BCAL0812 – Ribosome hibernation promoting factor in Burkholderia cenocepacia

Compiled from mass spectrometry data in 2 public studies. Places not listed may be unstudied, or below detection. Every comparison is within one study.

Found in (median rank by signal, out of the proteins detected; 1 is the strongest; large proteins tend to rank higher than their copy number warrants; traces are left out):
* cultured cells  rank 75 of 2200 (2 studies, 15 to 140)

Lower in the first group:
* pglL deletion vs wild type — Burkholderia cenocepacia K56-2 whole cells grown in LB — 1.6x (n=5)
* pglL and OGC double deletion vs wild type — Burkholderia cenocepacia K56-2 whole cells grown in LB — 1.6x (n=5)